## PF3D7_1460700 60S ribosomal protein L27, Plasmodium falciparum

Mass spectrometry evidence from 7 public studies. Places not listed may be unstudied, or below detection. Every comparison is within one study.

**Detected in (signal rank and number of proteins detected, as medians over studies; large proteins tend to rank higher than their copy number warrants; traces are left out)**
gametocytes  no. 90 of 4300 (1 study)
cultured cells  no. 84 of 3500 (3 studies, 80 to 200)
asexual blood stage (Plasmodium falciparum with Homo sapiens)  no. 160 of 5900 (1 study)
stage V gametocytes  no. 220 of 2300 (1 study)
cultured cells (Plasmodium falciparum with Homo sapiens)  no. 240 of 2500 (1 study)

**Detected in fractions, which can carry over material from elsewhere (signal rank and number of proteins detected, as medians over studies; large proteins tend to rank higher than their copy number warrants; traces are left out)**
gametocytes, 35-45% sucrose fraction  no. 400 of 1700 (1 study)
gametocytes, 45-60% sucrose fraction  no. 450 of 1700 (1 study)
gametocytes, 25-35% sucrose fraction  no. 440 of 1600 (1 study)